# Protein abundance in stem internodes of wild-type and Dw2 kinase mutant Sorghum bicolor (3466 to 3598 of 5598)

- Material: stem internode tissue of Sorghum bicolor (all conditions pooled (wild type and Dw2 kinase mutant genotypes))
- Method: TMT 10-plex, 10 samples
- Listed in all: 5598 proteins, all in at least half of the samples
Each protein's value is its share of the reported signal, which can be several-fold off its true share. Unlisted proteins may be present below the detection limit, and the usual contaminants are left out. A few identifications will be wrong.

- Sobic.006G187100.2 (Arabidopsis ubiquitin fusion degradation 1 Rice ubiquitin fusion degradation protein, putative, expressed); 40 ppm
- Sobic.003G342100.1 (Arabidopsis NAD(P)-binding Rossmann-fold superfamily protein Rice dihydroflavonol-4-reductase, putative, expressed); 40 ppm
- Sobic.001G077400.1 (Arabidopsis allene oxide synthase Rice cytochrome P450, putative, expressed); 40 ppm
- Sobic.002G076500.1 (Arabidopsis kinase associated protein phosphatase Rice protein Kinase-associated protein phosphatase, putative, expressed); 40 ppm
- Sobic.010G095000.1 (Arabidopsis pfkB-like carbohydrate kinase family protein Rice kinase, pfkB family, putative, expressed); 40 ppm
- Sobic.003G396800.3 (Arabidopsis Ribosomal protein S24/S35, mitochondrial Rice expressed protein); 40 ppm
- Sobic.007G222800.1 (Arabidopsis RNA-binding (RRM/RBD/RNP motifs) family protein Rice transposon protein, putative, CACTA, En/Spm sub-class, expressed); 40 ppm
- Sobic.009G228700.1 (Arabidopsis novel interactor of JAZ Rice expressed protein); 39 ppm
- Sobic.010G003400.1 (Arabidopsis RNA helicase, ATP-dependent, SK12/DOB1 protein Rice superkiller viralicidic activity 2-like 2, putative, expressed); 39 ppm
- Sobic.003G151000.1 (Arabidopsis Rice AGAP010768-PA, putative, expressed); 39 ppm
- Sobic.002G370500.2 (Arabidopsis Leucine-rich repeat (LRR) family protein Rice acidic leucine-rich nuclear phosphoprotein 32-related protein 1, putative, expressed); 39 ppm
- Sobic.004G132300.4 (Arabidopsis Protein of unknown function (DUF707) Rice lysine ketoglutarate reductase trans-splicing related 1, putative, expressed); 39 ppm
- Sobic.005G028600.1 (Arabidopsis HEAT/U-box domain-containing protein Rice zinc finger, C3HC4 type domain containing protein, expressed); 39 ppm
- Sobic.002G325300.2 (Arabidopsis glycerol-3-phosphate acyltransferase 9 Rice acyltransferase, putative, expressed); 39 ppm
- Sobic.008G174300.1; 39 ppm
- Sobic.001G263500.1 (Arabidopsis Glycosyl hydrolase superfamily protein Rice glycosyl hydrolases family 17, putative, expressed); 39 ppm
- Sobic.004G010700.1 (Arabidopsis copper ion binding Rice expressed protein); 39 ppm
- Sobic.004G188400.2 (Arabidopsis cryptochrome 1 Rice FAD binding domain of DNA photolyase domain containing protein, expressed); 39 ppm
- Sobic.002G256700.1 (Arabidopsis ubiquitin-specific protease 2 Rice ubiquitin carboxyl-terminal hydrolase family protein, expressed); 39 ppm
- Sobic.003G302200.1 (Arabidopsis Protein of unknown function (DUF1637) Rice 2-aminoethanethiol dioxygenase, putative, expressed); 39 ppm
- Sobic.004G248100.1 (Arabidopsis glycosyl hydrolase 9B1 Rice endoglucanase, putative, expressed); 39 ppm
- Sobic.010G154700.1 (Arabidopsis Rice); 39 ppm
- Sobic.006G134200.2 (Arabidopsis Rice expressed protein); 39 ppm
- Sobic.002G330000.1 (Arabidopsis histone H2A 2 Rice core histone H2A/H2B/H3/H4, putative, expressed); 39 ppm
- Sobic.009G040800.1 (Arabidopsis RAD3-like DNA-binding helicase protein Rice helicase, putative, expressed); 39 ppm
- Sobic.010G001900.1 (Arabidopsis acyl-CoA oxidase 1 Rice acyl-coenzyme A oxidase 1.2, peroxisomal, putative, expressed); 39 ppm
- Sobic.008G128600.1 (Arabidopsis secretion-associated RAS super family 2 Rice miro, putative, expressed); 39 ppm
- Sobic.009G133400.1 (Arabidopsis Mitochondrial transcription termination factor family protein Rice mTERF domain containing protein, expressed); 39 ppm
- Sobic.006G274300.1 (Arabidopsis NDR1/HIN1-like 2 Rice harpin-induced protein 1 domain containing protein, expressed); 39 ppm
- Sobic.002G314800.1 (Arabidopsis SKU5 similar 5 Rice monocopper oxidase, putative, expressed); 39 ppm
- Sobic.010G091000.7 (Arabidopsis glutaredoxin-related Rice glutaredoxin domain containing protein, putative, expressed); 39 ppm
- Sobic.004G113700.1 (Arabidopsis Zinc finger (CCCH-type/C3HC4-type RING finger) family protein Rice Zinc finger C-x8-C-x5-C-x3-H type domain containing protein, expressed); 39 ppm
- Sobic.006G111100.1 (Arabidopsis MLP-like protein 423 Rice pathogenesis-related Bet v I family protein, putative, expressed); 39 ppm
- Sobic.010G209400.3 (Arabidopsis TBP-associated factor 5 Rice WD domain, G-beta repeat domain containing protein, expressed); 39 ppm
- Sobic.004G218100.5 (Arabidopsis Fatty acid hydroxylase superfamily Rice WAX2, putative, expressed); 39 ppm
- Sobic.009G205300.1 (Arabidopsis VIRB2-interacting protein 1 Rice reticulon domain containing protein, putative, expressed); 39 ppm
- Sobic.004G230200.1 (Arabidopsis UDP-Glycosyltransferase superfamily protein Rice cytokinin-O-glucosyltransferase 2, putative, expressed); 39 ppm
- Sobic.003G128300.1 (Arabidopsis E1 C-terminal related 1 Rice NEDD8-activating enzyme E1 catalytic subunit, putative, expressed); 39 ppm
- Sobic.004G297500.1 (Arabidopsis ATP-dependent caseinolytic (Clp) protease/crotonase family protein Rice enoyl-CoA hydratase/isomerase family protein, putative, expressed); 39 ppm
- Sobic.007G134400.1 (Arabidopsis Regulator of chromosome condensation (RCC1) family protein Rice Regulator of chromosome condensation domain containing protein, expressed); 39 ppm
- Sobic.001G430700.2 (Arabidopsis Protein of unknown function, DUF593 Rice expressed protein); 39 ppm
- Sobic.001G456500.1 (Arabidopsis RPA70-kDa subunit B Rice RPA1B - Putative single-stranded DNA binding complex subunit 1, expressed); 39 ppm
- Sobic.001G376400.1 (Arabidopsis PETER PAN-like protein Rice Brix domain containing protein, putative, expressed); 39 ppm
- Sobic.009G124400.1 (Arabidopsis Small nuclear ribonucleoprotein family protein Rice LSM domain containing protein, expressed); 39 ppm
- Sobic.003G113300.1 (Arabidopsis pigment defective 320 Rice expressed protein); 39 ppm
- Sobic.003G324000.1 (Arabidopsis 3-hydroxyacyl-CoA dehydrogenase family protein Rice 3-hydroxybutyryl-CoA dehydrogenase, putative, expressed); 38 ppm
- Sobic.008G027700.1 (Arabidopsis Rice RALFL23 - Rapid ALkalinization Factor RALF family protein precursor, expressed); 38 ppm
- Sobic.006G041600.1 (Arabidopsis Transducin family protein / WD-40 repeat family protein Rice WD domain, G-beta repeat domain containing protein, expressed); 38 ppm
- Sobic.002G346200.1 (Arabidopsis time for coffee Rice expressed protein); 38 ppm
- Sobic.001G349800.2 (Arabidopsis phospholipase D alpha 1 Rice phospholipase D, putative, expressed); 38 ppm
- Sobic.001G492300.1 (Arabidopsis protein phosphatase 2A-3 Rice OsPP2Ac-5 - Phosphatase 2A isoform 5 belonging to family 2, expressed); 38 ppm
- Sobic.008G093200.1 (Arabidopsis Rice expressed protein); 38 ppm
- Sobic.010G051300.1 (Arabidopsis alpha/beta-Hydrolases superfamily protein Rice hydrolase, alpha/beta fold family domain containing protein, expressed); 38 ppm
- Sobic.010G092400.1 (Arabidopsis Nucleotide-diphospho-sugar transferases superfamily protein Rice glycosyl transferase 8 domain containing protein, putative, expressed); 38 ppm
- Sobic.003G326900.1 (Arabidopsis Rice expressed protein); 38 ppm
- Sobic.001G504200.1 (Arabidopsis ARM repeat superfamily protein Rice HEAT repeat family protein, putative, expressed); 38 ppm
- Sobic.010G027500.1 (Arabidopsis armadillo repeat kinesin 2 Rice kinesin motor domain containing protein, expressed); 38 ppm
- Sobic.003G258200.1 (Arabidopsis AMP-dependent synthetase and ligase family protein Rice AMP-binding enzyme, putative, expressed); 38 ppm
- Sobic.002G227500.1 (Arabidopsis Sec23/Sec24 protein transport family protein Rice protein transport protein, putative, expressed); 38 ppm
- Sobic.005G015300.1 (Arabidopsis Protein of unknown function (DUF1191) Rice expressed protein); 38 ppm
- Sobic.002G315800.3 (Arabidopsis Cysteine proteinases superfamily protein Rice Papain family cysteine protease domain containing protein, expressed); 38 ppm
- Sobic.008G032600.1 (Arabidopsis saposin B domain-containing protein Rice saposin-like type B, region 1 family protein, putative, expressed); 38 ppm
- Sobic.002G043000.1 (Arabidopsis double-stranded RNA binding protein-related / DsRBD protein-related Rice HEN1, putative, expressed); 38 ppm
- Sobic.004G349000.1 (Arabidopsis ARM repeat superfamily protein Rice deoxyhypusine hydroxylase, putative, expressed); 38 ppm
- Sobic.006G013700.2 (Arabidopsis SU(VAR)3-9 homolog 3 Rice histone-lysine N-methyltransferase, H3 lysine-9 specific SUVH1, putative, expressed); 38 ppm
- Sobic.002G196500.1 (Arabidopsis high mobility group A Rice HMG-Y-related protein A, putative, expressed); 38 ppm
- Sobic.005G030300.2 (Arabidopsis Rice protein kinase PKN/PRK1, effector, putative, expressed); 38 ppm
- Sobic.010G099100.2 (Arabidopsis Pyridoxamine 5\-phosphate oxidase family protein Rice CREG1 precursor, putative, expressed); 38 ppm
- Sobic.002G271900.1 (Arabidopsis EAP30/Vps36 family protein Rice EAP30/Vps36 family domain containing protein, expressed); 37 ppm
- Sobic.010G169000.1 (Arabidopsis multidrug resistance-associated protein 6 Rice ABC transporter, ATP-binding protein, putative, expressed); 37 ppm
- Sobic.004G265700.2 (Arabidopsis RING-box 1 Rice anaphase-promoting complex subunit 11, putative, expressed); 37 ppm
- Sobic.006G115000.2 (Arabidopsis Small nuclear ribonucleoprotein family protein Rice LSM domain containing protein, expressed); 37 ppm
- Sobic.001G478300.2 (Arabidopsis Modifier of rudimentary (Mod(r)) protein Rice modifier of rudimentary protein, expressed); 37 ppm
- Sobic.006G053000.1 (Arabidopsis farnesylated protein 3 Rice heavy metal-associated domain containing protein, expressed); 37 ppm
- Sobic.002G349100.1 (Arabidopsis FMN binding Rice pyridoxamine 5\-phosphate oxidase family protein, putative, expressed); 37 ppm
- Sobic.008G137700.4 (Arabidopsis XH/XS domain-containing protein Rice XH domain containing protein, expressed); 37 ppm
- Sobic.001G370700.1 (Arabidopsis mitochondrial acyl carrier protein 2 Rice acyl carrier protein, putative, expressed); 37 ppm
- Sobic.003G185500.1 (Arabidopsis Rice expressed protein); 37 ppm
- Sobic.010G109500.1 (Arabidopsis Rice expressed protein); 37 ppm
- Sobic.004G030100.1 (Arabidopsis anthranilate phosphoribosyltransferase, putative Rice glycosyltransferase, putative, expressed); 37 ppm
- Sobic.009G169000.1; 37 ppm
- Sobic.001G499200.1 (Arabidopsis PLAC8 family protein Rice PLAC8 family protein, expressed); 37 ppm
- Sobic.002G186000.6 (Arabidopsis CD2-binding protein-related Rice CD2-binding protein-related, putative, expressed); 37 ppm
- Sobic.003G267800.1 (Arabidopsis NUP50 (Nucleoporin 50 kDa) protein Rice ranBP1 domain containing protein, expressed); 37 ppm
- Sobic.009G254000.1 (Arabidopsis Protein kinase superfamily protein Rice serine/threonine-protein kinase, putative, expressed); 37 ppm
- Sobic.009G122500.2 (Arabidopsis Rice expressed protein); 37 ppm
- Sobic.001G252000.1 (Arabidopsis uridylyltransferase-related Rice uridylyltransferase-related, putative, expressed); 37 ppm
- Sobic.004G201300.1; 37 ppm
- Sobic.004G142500.1 (Arabidopsis Seed maturation protein Rice late embryogenesis abundant protein D-34, putative, expressed); 37 ppm
- Sobic.003G338200.1 (Arabidopsis Leucine-rich repeat protein kinase family protein Rice receptor-like protein kinase precursor, putative, expressed); 37 ppm
- Sobic.010G059200.1 (Arabidopsis cystathionine beta-lyase Rice cystathionine gamma-synthase, putative, expressed); 37 ppm
- Sobic.003G412100.4 (Arabidopsis aspartate kinase 1 Rice aspartokinase 3, chloroplast precursor, putative, expressed); 37 ppm
- Sobic.001G340000.3 (Arabidopsis histone mono-ubiquitination 2 Rice zinc finger, C3HC4 type domain containing protein, expressed); 37 ppm
- Sobic.008G011000.1 (Arabidopsis RED family protein Rice splicing factor, putative, expressed); 37 ppm
- Sobic.006G085300.1 (Arabidopsis Regulator of chromosome condensation (RCC1) family protein Rice Regulator of chromosome condensation domain containing protein, expressed); 37 ppm
- Sobic.001G072000.1 (Arabidopsis succinate dehydrogenase 1-1 Rice succinate dehydrogenase flavoprotein subunit,mitochondrial precursor, putative, expressed); 37 ppm
- Sobic.002G179100.1 (Arabidopsis Putative methyltransferase family protein Rice AGAP009532-PA, putative, expressed); 37 ppm
- Sobic.003G138600.2 (Arabidopsis Rice expressed protein); 37 ppm
- Sobic.005G082200.1 (Arabidopsis ACT domain-containing small subunit of acetolactate synthase protein Rice ACT domain containing protein, expressed); 37 ppm
- Sobic.006G011000.1 (Arabidopsis RNA-binding (RRM/RBD/RNP motifs) family protein Rice RNA recognition motif containing protein, putative, expressed); 36 ppm
- Sobic.005G089000.1 (Arabidopsis carboxyesterase 18 Rice gibberellin receptor GID1L2, putative, expressed); 36 ppm
- Sobic.003G021200.1 (Arabidopsis transducin family protein / WD-40 repeat family protein Rice WD domain, G-beta repeat domain containing protein, expressed); 36 ppm
- Sobic.008G062000.1 (Arabidopsis Rice expressed protein); 36 ppm
- Sobic.003G292300.1 (Arabidopsis Nucleotidylyl transferase superfamily protein Rice tRNA synthetase, putative, expressed); 36 ppm
- Sobic.005G033300.2 (Arabidopsis microfibrillar-associated protein-related Rice microfibrillar-associated protein 1, putative, expressed); 36 ppm
- Sobic.009G007700.1 (Arabidopsis Rice expressed protein); 36 ppm
- Sobic.002G372500.1 (Arabidopsis ARM repeat superfamily protein Rice exportin 1, putative, expressed); 36 ppm
- Sobic.003G323600.1 (Arabidopsis Translation initiation factor SUI1 family protein Rice translation initiation factor SUI1, putative, expressed); 36 ppm
- Sobic.007G196500.1 (Arabidopsis Sterile alpha motif (SAM) domain-containing protein Rice SAM domain containing protein, putative, expressed); 36 ppm
- Sobic.002G408900.2 (Arabidopsis Rice adenyl cyclase, putative, expressed); 36 ppm
- Sobic.005G186200.1 (Arabidopsis phospholipase A 2A Rice patatin, putative, expressed); 36 ppm
- Sobic.005G046100.1 (Arabidopsis VIRE2-interacting protein 1 Rice bZIP transcription factor domain containing protein, expressed); 36 ppm
- Sobic.002G325200.1 (Arabidopsis Late embryogenesis abundant (LEA) hydroxyproline-rich glycoprotein family Rice harpin-induced protein 1 domain containing protein, expressed); 36 ppm
- Sobic.005G027400.3 (Arabidopsis RNA-binding (RRM/RBD/RNP motifs) family protein Rice RNA recognition motif containing protein, expressed); 36 ppm
- Sobic.003G368400.1 (Arabidopsis UDP-Glycosyltransferase superfamily protein Rice sterol 3-beta-glucosyltransferase, putative, expressed); 36 ppm
- Sobic.004G015300.1 (Arabidopsis Rice expressed protein); 36 ppm
- Sobic.003G422900.3 (Arabidopsis RNA-binding (RRM/RBD/RNP motifs) family protein Rice RNA recognition motif containing protein, putative, expressed); 36 ppm
- Sobic.003G407100.1 (Arabidopsis CBS / octicosapeptide/Phox/Bemp1 (PB1) domains-containing protein Rice CBS domain-containing protein, putative, expressed); 36 ppm
- Sobic.002G074000.1 (Arabidopsis Leucine-rich repeat protein kinase family protein Rice expressed protein); 36 ppm
- Sobic.001G466700.1 (Arabidopsis plant U-box 49 Rice peptidyl-prolyl cis-trans isomerase, putative, expressed); 36 ppm
- Sobic.001G421400.1 (Arabidopsis Rice expressed protein); 36 ppm
- Sobic.007G195800.1 (Arabidopsis Uncharacterized protein family (UPF0016) Rice uncharacterized protein family UPF0016 domain containing protein, expressed); 36 ppm
- Sobic.001G018500.1 (Arabidopsis Domain of unknown function (DUF543) Rice expressed protein); 36 ppm
- Sobic.004G309900.2 (Arabidopsis THO complex, subunit 5 Rice cold-induced protein, putative, expressed); 36 ppm
- Sobic.004G025800.1 (Arabidopsis Phosphoribosyltransferase family protein Rice phosphoribosyl transferase, putative, expressed); 36 ppm
- Sobic.009G260000.1 (Arabidopsis Reticulon family protein Rice reticulon domain containing protein, putative, expressed); 36 ppm
- Sobic.004G038100.1 (Arabidopsis SUPPRESSOR OF AUXIN RESISTANCE1 Rice expressed protein); 36 ppm
- Sobic.001G252500.1 (Arabidopsis ARM repeat superfamily protein Rice expressed protein); 36 ppm
- Sobic.003G100800.3 (Arabidopsis Thiolase family protein Rice acetyl-CoA acetyltransferase, cytosolic, putative, expressed); 36 ppm
- Sobic.003G010400.1 (Arabidopsis RAB GTPase homolog G3D Rice ras-related protein, putative, expressed); 36 ppm
- Sobic.010G109400.1 (Arabidopsis acylphosphatase family Rice acylphosphatase, putative, expressed); 36 ppm
- Sobic.008G068000.1 (Arabidopsis RNApolymerase 14 kDa subunit Rice RNA polymerase subunit, putative, expressed); 36 ppm
- Sobic.003G052000.1 (Arabidopsis Protein of Unknown Function (DUF239) Rice carboxyl-terminal proteinase, putative, expressed); 36 ppm